## Acetohydroxy-acid reductoisomerase (OsJ_19628) in Oryza sativa

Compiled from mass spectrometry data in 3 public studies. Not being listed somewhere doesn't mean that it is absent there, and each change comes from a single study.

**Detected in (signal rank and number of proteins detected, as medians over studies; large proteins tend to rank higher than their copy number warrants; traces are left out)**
seed	no. 200 of 6000 (1 study)
leaf	no. 280 of 7800 (3 studies, 210 to 640)

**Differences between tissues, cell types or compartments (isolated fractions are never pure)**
seed vs leaf [Oryza sativa]: 1.8× higher (n=3)